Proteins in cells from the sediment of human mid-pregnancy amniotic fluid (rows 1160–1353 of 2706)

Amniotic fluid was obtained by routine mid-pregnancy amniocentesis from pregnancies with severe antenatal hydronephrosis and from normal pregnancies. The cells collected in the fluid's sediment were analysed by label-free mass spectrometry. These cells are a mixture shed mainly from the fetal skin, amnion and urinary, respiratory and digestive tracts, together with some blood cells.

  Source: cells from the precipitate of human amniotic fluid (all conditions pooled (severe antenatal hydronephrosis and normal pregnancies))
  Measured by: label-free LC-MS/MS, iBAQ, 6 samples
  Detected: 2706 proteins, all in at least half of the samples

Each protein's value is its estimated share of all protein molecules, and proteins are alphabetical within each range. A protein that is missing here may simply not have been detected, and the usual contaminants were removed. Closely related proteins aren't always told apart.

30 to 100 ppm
Symbol	Description
ABCD3	ATP-binding cassette sub-family D member 3
ACADM	Medium-chain specific acyl-CoA dehydrogenase, mitochondrial
ACAT2	Acetyl-CoA acetyltransferase, cytosolic
ACP1	Low molecular weight phosphotyrosine protein phosphatase
ACSL4	Long-chain-fatty-acid--CoA ligase 4
ADAM10	Disintegrin and metalloproteinase domain-containing protein 10
AGK	Acylglycerol kinase, mitochondrial
AMBP	Protein AMBP
APOD	Apolipoprotein D
ARF5	ADP-ribosylation factor 5
ARL8B	ADP-ribosylation factor-like protein 8B
ATP6V1A	V-type proton ATPase catalytic subunit A
ATP6V1B2	V-type proton ATPase subunit B, brain isoform
BCAP29	B-cell receptor-associated protein 29
BRIX1	Ribosome biogenesis protein BRX1 homolog
BTF3	Transcription factor BTF3
BUD31	Protein BUD31 homolog
BZW1	eIF5-mimic protein 2
CAND1	Cullin-associated NEDD8-dissociated protein 1
CCN1	CCN family member 1
CD9	CD9 antigen
CDC37	Hsp90 co-chaperone Cdc37
CHMP4B	Charged multivesicular body protein 4b
CISD2	CDGSH iron-sulfur domain-containing protein 2
CLTB	Clathrin light chain B
CMC1	COX assembly mitochondrial protein homolog
COL18A1	Collagen alpha-1(XVIII) chain
COL4A2	Collagen alpha-2(IV) chain
COPS2	COP9 signalosome complex subunit 2
CORO1B	Coronin-1B
CPT1A	Carnitine O-palmitoyltransferase 1, liver isoform
CSNK1A1	Casein kinase I isoform alpha
CTTN	Src substrate cortactin
DCTN2	Dynactin subunit 2
DDX21	Nucleolar RNA helicase 2
DDX3X	ATP-dependent RNA helicase DDX3X
DDX6	Probable ATP-dependent RNA helicase DDX6
DNAJB1	DnaJ homolog subfamily B member 1
DNAJC5	DnaJ homolog subfamily C member 5
DUSP14	Dual specificity protein phosphatase 14
DUT	Deoxyuridine 5'-triphosphate nucleotidohydrolase, mitochondrial
DYNC1I2	Cytoplasmic dynein 1 intermediate chain 2
EDF1	Endothelial differentiation-related factor 1
EDIL3	EGF-like repeat and discoidin I-like domain-containing protein 3
EFHD2	EF-hand domain-containing protein D2
EGFR	Epidermal growth factor receptor
EIF3B	Eukaryotic translation initiation factor 3 subunit B
EIF3D	Eukaryotic translation initiation factor 3 subunit D
EIF3M	Eukaryotic translation initiation factor 3 subunit M
EIF4G1	Eukaryotic translation initiation factor 4 gamma 1
ELOB	Elongin-B
ELOVL1	Very long chain fatty acid elongase 1
EMC7	Endoplasmic reticulum membrane protein complex subunit 7
EMC8	ER membrane protein complex subunit 8
ERAP1	Endoplasmic reticulum aminopeptidase 1
ERGIC3	Endoplasmic reticulum-Golgi intermediate compartment protein 3
EWSR1	RNA-binding protein EWS
FKBP4	Peptidyl-prolyl cis-trans isomerase FKBP4
FKBP8	Peptidyl-prolyl cis-trans isomerase FKBP8
FUBP3	Far upstream element-binding protein 3
GARS1	Glycine--tRNA ligase
GET3	ATPase GET3
GLB1	Beta-galactosidase
GLRX3	Glutaredoxin-3
GLRX5	Glutaredoxin-related protein 5, mitochondrial
GLTP	Glycolipid transfer protein
GNA11	Guanine nucleotide-binding protein subunit alpha-11
GNB4	Guanine nucleotide-binding protein subunit beta-4
GOLM1	Golgi membrane protein 1
GORASP2	Golgi reassembly-stacking protein 2
GRSF1	G-rich sequence factor 1
GSR	Glutathione reductase, mitochondrial
HBG1	Hemoglobin subunit gamma-1
HDLBP	Vigilin
HIBCH	3-hydroxyisobutyryl-CoA hydrolase, mitochondrial
HMGCL	Hydroxymethylglutaryl-CoA lyase, mitochondrial
IDH1	Isocitrate dehydrogenase [NADP] cytoplasmic
IDH3B	Isocitrate dehydrogenase [NAD] subunit beta, mitochondrial
IDH3G	Isocitrate dehydrogenase [NAD] subunit gamma, mitochondrial
IL18	Interleukin-18
IPO5	Importin-5
KDSR	3-ketodihydrosphingosine reductase
L1CAM	Neural cell adhesion molecule L1
LPCAT1	Lysophosphatidylcholine acyltransferase 1
LUM	Lumican
LYPLA2	Acyl-protein thioesterase 2
MAB21L4	Protein mab-21-like 4
MAT2A	S-adenosylmethionine synthase isoform type-2
MCU	Calcium uniporter protein, mitochondrial
MESD	LRP chaperone MESD
MPST	3-mercaptopyruvate sulfurtransferase
MRPL37	Large ribosomal subunit protein mL37
MRPL39	Large ribosomal subunit protein mL39
MRPL4	Large ribosomal subunit protein uL4m
MRPL46	Large ribosomal subunit protein mL46
MRPL47	Large ribosomal subunit protein uL29m
MRPL49	Large ribosomal subunit protein mL49
MRPS11	Small ribosomal subunit protein uS11m
MRPS17	Small ribosomal subunit protein uS17m
MRPS23	Small ribosomal subunit protein mS23
MRPS25	Small ribosomal subunit protein mS25
MRPS26	Small ribosomal subunit protein mS26
MRPS31	Small ribosomal subunit protein mS31
MTHFD1	C-1-tetrahydrofolate synthase, cytoplasmic
MUC21	Mucin-21
MYCBP	c-Myc-binding protein
MYL1/MYL3	Myosin light chain 1/3, skeletal muscle isoform
NDRG2	Protein NDRG2
NDUFA2	NADH dehydrogenase [ubiquinone] 1 alpha subcomplex subunit 2
NDUFAB1	Acyl carrier protein, mitochondrial
NDUFAF2	NADH dehydrogenase [ubiquinone] 1 alpha subcomplex assembly factor 2
NDUFB5	NADH dehydrogenase [ubiquinone] 1 beta subcomplex subunit 5, mitochondrial
NDUFB7	NADH dehydrogenase [ubiquinone] 1 beta subcomplex subunit 7
NDUFV2	NADH dehydrogenase [ubiquinone] flavoprotein 2, mitochondrial
NIT2	Omega-amidase NIT2
NSF	Vesicle-fusing ATPase
NT5C2	Cytosolic purine 5'-nucleotidase
NT5E	5'-nucleotidase
NUCB2	Nucleobindin-2
NUDC	Nuclear migration protein nudC
NUDT5	ADP-sugar pyrophosphatase
NUMA1	Nuclear mitotic apparatus protein 1
NUP155	Nuclear pore complex protein Nup155
NUP35	Nucleoporin NUP35
NUP85	Nuclear pore complex protein Nup85
NUP93	Nuclear pore complex protein Nup93
OPA1	Dynamin-like GTPase OPA1, mitochondrial
OXCT1	Succinyl-CoA:3-ketoacid coenzyme A transferase 1, mitochondrial
P3H1	Prolyl 3-hydroxylase 1
PAWR	PRKC apoptosis WT1 regulator protein
PFDN6	Prefoldin subunit 6
PFKL	ATP-dependent 6-phosphofructokinase, liver type
PGLS	6-phosphogluconolactonase
PLAT	Tissue-type plasminogen activator
PLAU	Urokinase-type plasminogen activator
PNN	Pinin
PPP3CA/PPP3CB	Protein phosphatase 3 catalytic subunit alpha
PRL	Prolactin
PRPF8	Pre-mRNA-processing-splicing factor 8
PSMD1	26S proteasome non-ATPase regulatory subunit 1
PSMD13	26S proteasome non-ATPase regulatory subunit 13
PSMD3	26S proteasome non-ATPase regulatory subunit 3
PSMD6	26S proteasome non-ATPase regulatory subunit 6
PSMD7	26S proteasome non-ATPase regulatory subunit 7
PSPC1	Paraspeckle component 1
PVR	Poliovirus receptor
PYGL	Glycogen phosphorylase, liver form
QARS1	Glutamine--tRNA ligase
RAD23B	UV excision repair protein RAD23 homolog B
RBM25	RNA-binding protein 25
RBM39	RNA-binding protein 39
RBMS2	RNA-binding motif, single-stranded-interacting protein 2
RHEB	GTP-binding protein Rheb
RRAS	Ras-related protein R-Ras
SACM1L	Phosphatidylinositol-3-phosphatase SAC1
SAFB	Scaffold attachment factor B1
SCAMP1	Secretory carrier-associated membrane protein 1
SCO1	Protein SCO1 homolog, mitochondrial
SDCBP	Syntenin-1
SF3A2	Splicing factor 3A subunit 2
SF3B4	Splicing factor 3B subunit 4
SNRNP40	U5 small nuclear ribonucleoprotein 40 kDa protein
SNRPA	U1 small nuclear ribonucleoprotein A
SQSTM1	Sequestosome-1
SRPRA	Signal recognition particle receptor subunit alpha
SRSF11	Serine/arginine-rich splicing factor 11
STIP1	Stress-induced-phosphoprotein 1
STOM	Stomatin
TAPBP	Tapasin
TBL1XR1	F-box-like/WD repeat-containing protein TBL1XR1
TBL2	Transducin beta-like protein 2
TES	Testin
THBS1	Thrombospondin-1
TIAL1	Nucleolysin TIAR
TIMM23/TIMM23B	Mitochondrial import inner membrane translocase subunit Tim23
TIMM8B	Mitochondrial import inner membrane translocase subunit Tim8 B
TMCO1	Calcium load-activated calcium channel
TMED1	Transmembrane emp24 domain-containing protein 1
TMEM263	Transmembrane protein 263
TOR1AIP2	Torsin-1A-interacting protein 2
TPD52	Tumor protein D52
TSFM	Elongation factor Ts, mitochondrial
TTLL12	Tubulin--tyrosine ligase-like protein 12
TXNDC12	Thioredoxin domain-containing protein 12
UBE2L3	Ubiquitin-conjugating enzyme E2 L3
UGGT1	UDP-glucose:glycoprotein glucosyltransferase 1
UPK1B	Uroplakin-1b
USO1	General vesicular transport factor p115
VASP	Vasodilator-stimulated phosphoprotein
YIF1A	Protein YIF1A
YIF1B	Protein YIF1B
ZFPL1	Zinc finger protein-like 1
ZG16B	Pancreatic adenocarcinoma up-regulated factor
ZNF207	BUB3-interacting and GLEBS motif-containing protein ZNF207